## Equus caballus EF-hand domain-containing protein (CAPS) [A0A9L0RI54]

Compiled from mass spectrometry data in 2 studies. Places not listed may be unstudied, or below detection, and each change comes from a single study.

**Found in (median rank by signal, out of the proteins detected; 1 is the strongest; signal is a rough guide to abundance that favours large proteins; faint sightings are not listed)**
articular cartilage: no. 1200 of 3000 (1 study)
superficial digital flexor tendon: no. 1700 of 4600 (1 study)

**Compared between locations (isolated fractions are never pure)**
Equus caballus | superficial digital flexor tendon vs common digital extensor tendon | 1.8× higher (n=19)